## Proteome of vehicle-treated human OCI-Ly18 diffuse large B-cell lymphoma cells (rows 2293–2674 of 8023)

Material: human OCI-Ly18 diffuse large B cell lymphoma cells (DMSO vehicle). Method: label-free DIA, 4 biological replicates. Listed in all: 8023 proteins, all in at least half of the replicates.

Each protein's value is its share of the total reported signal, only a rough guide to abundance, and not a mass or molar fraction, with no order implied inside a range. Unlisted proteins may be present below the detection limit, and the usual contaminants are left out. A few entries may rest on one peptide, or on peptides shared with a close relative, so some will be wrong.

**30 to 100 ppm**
gene	accession
AAAS	Q9NRG9
AACS	Q86V21
ABCF3	Q9NUQ8
ACAA1	P09110
ACY1	Q03154
ADD1	P35611
AFDN	P55196
AFTPH	Q6ULP2
AGK	Q53H12
AGL	P35573
AGPS	O00116
AHCTF1	Q8WYP5
AKAP17A	Q02040
AKT2	P31751
AP1S1	P61966
AP2A2	O94973
APOL3	O95236
ARF6	P62330
ARHGAP15	Q53QZ3
ARHGEF6	Q15052
ARK2N	Q96B23
ARL14EP	Q8N8R7
ASCC3	Q8N3C0
ASF1A	Q9Y294
ASH2L	Q9UBL3
ATM	Q13315
ATP13A1	Q9HD20
ATP6V1C1	P21283
ATP6V1H	Q9UI12
AUP1	Q9Y679
AURKA	O14965
BACH2	Q9BYV9
BARD1	Q99728
BCAT2	O15382
BLVRA	P53004
BMS1	Q14692
BTF3L4	Q96K17
CALCOCO2	Q13137
CARS2	Q9HA77
CASP7	P55210
CCDC25	Q86WR0
CCDC43	Q96MW1
CCDC6	Q16204
CCNA2	P20248
CCNB2	O95067
CD2BP2	O95400
CD63	P08962
CDC123	O75794
CDC27	P30260
CDC73	Q6P1J9
CDCA7	Q9BWT1
CDCA8	Q53HL2
CEMIP	Q8WUJ3
CEP170	Q5SW79
CGGBP1	Q9UFW8
CHMP2B	Q9UQN3
CHMP4A	Q9BY43
CIP2A	Q8TCG1
CLASP2	O75122
CLN6	Q9NWW5
CLP1	Q92989
CLTB	P09497
CMSS1	Q9BQ75
CNPY3	Q9BT09
COCH	O43405
COG4	Q9H9E3
COLGALT1	Q8NBJ5
COPE	O14579
COPG2	Q9UBF2
COQ9	O75208
CPNE1	Q99829
CRK	P46108
CTDP1	Q9Y5B0
CTSD	P07339
CUL3	Q13618
CWC27	Q6UX04
CWF19L1	Q69YN2
CYB5A	P00167
DAXX	Q9UER7
DCAF7	P61962
DDB2	Q92466
DDX10	Q13206
DDX50	Q9BQ39
DDX52	Q9Y2R4
DDX54	Q8TDD1
DFFA	O00273
DGCR8	Q8WYQ5
DHX16	O60231
DNAAF5	Q86Y56
DNAJC10	Q8IXB1
DNTTIP2	Q5QJE6
DPM1	O60762
DRG2	P55039
DSG2	Q14126
DSTN	P60981
ECHDC1	Q9NTX5
EHMT1	Q9H9B1
EIF1	P41567
EIF1AD	Q8N9N8
EIF2AK2	P19525
EIF2B3	Q9NR50
EIF2B4	Q9UI10
EP300	Q09472
EXOC4	Q96A65
EXOSC7	Q15024
EZH2	Q15910
FAH	P16930
FAM76B	Q5HYJ3
FAM98B	Q52LJ0
FANCD2	Q9BXW9
FANCI	Q9NVI1
FERMT3	Q86UX7
FLOT1	O75955
FOXP1	Q9H334
FOXRED1	Q96CU9
GADD45GIP1	Q8TAE8
GAPVD1	Q14C86
GAS7	O60861
GBF1	Q92538
GINS1	Q14691
GINS2	Q9Y248
GINS3	Q9BRX5
GINS4	Q9BRT9
GIT1	Q9Y2X7
GLG1	Q92896
GMPR2	Q9P2T1
GNL2	Q13823
GPALPP1	Q8IXQ4
GPX1	P07203
GTF3C2	Q8WUA4
GTF3C5	Q9Y5Q8
H2BC12L	P57053
HAUS1	Q96CS2
HCCS	P53701
HEATR3	Q7Z4Q2
HELZ	P42694
HGS	O14964
HINT2	Q9BX68
HPS4	Q9NQG7
HS2ST1	Q7LGA3
HTATSF1	O43719
HVCN1	Q96D96
IARS2	Q9NSE4
ICAM5	Q9UMF0
IGBP1	P78318
IL7R	P16871
IMPA1	P29218
IMPA2	O14732
ING5	Q8WYH8
INTS3	Q68E01
INTS6	Q9UL03
INTS8	Q75QN2
IPO11	Q9UI26
ISY1	Q9ULR0
ITM2B	Q9Y287
ITSN2	Q9NZM3
JAK1	P23458
JMY	Q8N9B5
KDM3B	Q7LBC6
KLHDC4	Q8TBB5
KPNA1	P52294
KPNA3	O00505
LACTB2	Q53H82
LANCL1	O43813
LAS1L	Q9Y4W2
LEMD3	Q9Y2U8
LIMA1	Q9UHB6
LITAF	Q99732
LPXN	O60711
LRRK1	Q38SD2
MADD	Q8WXG6
MAGED2	Q9UNF1
MAN2B1	O00754
MAP4K4	O95819
MAPK3	P27361
MED20	Q9H944
MEMO1	Q9Y316
MFF	Q9GZY8
MIX23	Q4VC31
MLH1	P40692
MMAB	Q96EY8
MOB2	Q70IA6
MORF4L2	Q15014
MPZL1	O95297
MRPL12	P52815
MRPL17	Q9NRX2
MRPL18	Q9H0U6
MRPL19	P49406
MRPL21	Q7Z2W9
MRPL23	Q16540
MRPL45	Q9BRJ2
MRPS12	O15235
MRPS2	Q9Y399
MRPS22	P82650
MTA3	Q9BTC8
NAA25	Q14CX7
NAF1	Q96HR8
NAPG	Q99747
NCAPG2	Q86XI2
NCDN	Q9UBB6
NDC80	O14777
NDUFA7	O95182
NDUFB6	O95139
NEDD1	Q8NHV4
NEMF	O60524
NFYB	P25208
NIBAN3	Q86XR2
NIFK	Q9BYG3
NIPBL	Q6KC79
NIT1	Q86X76
NKRF	O15226
NOL10	Q9BSC4
NOP16	Q9Y3C1
NT5DC1	Q5TFE4
NTMT1	Q9BV86
NUB1	Q9Y5A7
NUCB1	Q02818
NUDCD3	Q8IVD9
NUP35	Q8NFH5
NUP37	Q8NFH4
NUP43	Q8NFH3
OSBP	P22059
OSGEP	Q9NPF4
PAF1	Q8N7H5
PAX5	Q02548
PCK2	Q16822
PCLAF	Q15004
PDE12	Q6L8Q7
PDPR	Q8NCN5
PFN3	P60673
PGM3	O95394
PGRMC1	O00264
PHAX	Q9H814
PIK3CD	O00329
PINX1	Q96BK5
PITHD1	Q9GZP4
PLK1	P53350
PLP2	Q04941
POLA1	P09884
POLDIP2	Q9Y2S7
POLE	Q07864
POLR2K	P53803
POLR2L	P62875
POLR3A	O14802
POP1	Q99575
PPIL2	Q13356
PPM1A	P35813
PPP1R8	Q12972
PPP2CB	P62714
PPP2R1B	P30154
PPP2R5C	Q13362
PPP3CA	Q08209
PRCC	Q92733
PRKCB	P05771
PRKRA	O75569
PRPF38A	Q8NAV1
PRPSAP1	Q14558
PSME3IP1	Q9GZU8
PSMF1	Q92530
PTPN1	P18031
PTPN23	Q9H3S7
PURA	Q00577
PXK	Q7Z7A4
PYCR2	Q96C36
QTRT2	Q9H974
RALB	P11234
RALGAPA2	Q2PPJ7
RAMAC	Q9BTL3
RAPGEF1	Q13905
RBBP6	Q7Z6E9
RBM15	Q96T37
RDH13	Q8NBN7
REL	Q04864
REPIN1	Q9BWE0
RHOT2	Q8IXI1
RIDA	P52758
RING1	Q06587
RNF2	Q99496
RPS6KA3	P51812
RRP15	Q9Y3B9
RTN4	Q9NQC3
S100A11	P31949
SAAL1	Q96ER3
SAMD1	Q6SPF0
SAP30BP	Q9UHR5
SART1	O43290
SCCPDH	Q8NBX0
SCP2	P22307
SCPEP1	Q9HB40
SEC11A	P67812
SEC63	Q9UGP8
SEPTIN1	Q8WYJ6
SERPINB9	P50453
SETD2	Q9BYW2
SETDB2	Q96T68
SFXN2	Q96NB2
SLAIN2	Q9P270
SLC25A12	O75746
SLC25A24	Q6NUK1
SLC2A1	P11166
SLFN11	Q7Z7L1
SMAP1	Q8IYB5
SMARCA2	P51531
SMYD5	Q6GMV2
SNF8	Q96H20
SNUPN	O95149
SPOUT1	Q5T280
SSU72	Q9NP77
STAG1	Q8WVM7
STAT1	P42224
STAT3	P40763
STK26	Q9P289
STK38	Q15208
STRN	O43815
SURF6	O75683
SYAP1	Q96A49
SYNE2	Q8WXH0
TAP2	Q03519
TARS2	Q9BW92
TAX1BP1	Q86VP1
TBCD	Q9BTW9
TBK1	Q9UHD2
TCL1B	O95988
TDP2	O95551
TELO2	Q9Y4R8
TES	Q9UGI8
THEM6	Q8WUY1
THOC5	Q13769
THOC6	Q86W42
TIFA	Q96CG3
TIMM50	Q3ZCQ8
TIPIN	Q9BVW5
TM9SF4	Q92544
TMCO1	Q9UM00
TMED3	Q9Y3Q3
TMEM11	P17152
TMEM165	Q9HC07
TMEM268	Q5VZI3
TMT1A	Q9H8H3
TNPO2	O14787
TOR1AIP1	Q5JTV8
TP53RK	Q96S44
TPX2	Q9ULW0
TRAM1	Q15629
TRAPPC13	A5PLN9
TRAPPC6A	O75865
TRNT1	Q96Q11
TTC9C	Q8N5M4
TXLNG	Q9NUQ3
UBA3	Q8TBC4
UBA5	Q9GZZ9
UGDH	O60701
UQCRH	P07919
URB2	Q14146
USP36	Q9P275
UTP15	Q8TED0
UTP4	Q969X6
VCL	P18206
VPREB1	P12018
VPS18	Q9P253
VPS53	Q5VIR6
WDR3	Q9UNX4
WDR4	P57081
WDR76	Q9H967
WIPF1	O43516
WTAP	Q15007
XPO7	Q9UIA9
XRCC4	Q13426
YEATS4	O95619
YTHDC2	Q9H6S0
ZC2HC1A	Q96GY0
ZC3H7A	Q8IWR0
ZC3HAV1L	Q96H79
ZCCHC8	Q6NZY4
ZHX2	Q9Y6X8
ZMPSTE24	O75844
ZNF281	Q9Y2X9
ZNF598	Q86UK7
ZNF622	Q969S3
ZNF787	Q6DD87
ZPR1	O75312
ZW10	O43264